## RPP25L, Ribonuclease P/MRP subunit p25 like, Sus scrofa

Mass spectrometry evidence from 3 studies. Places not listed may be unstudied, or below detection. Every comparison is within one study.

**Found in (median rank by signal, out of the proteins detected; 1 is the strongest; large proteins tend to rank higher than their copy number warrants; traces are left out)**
- pancreas	no. 2700 of 6900 (1 study)
- lung	no. 3400 of 6100 (1 study)
- pancreatic ductal organoids	no. 4800 of 8300 (1 study)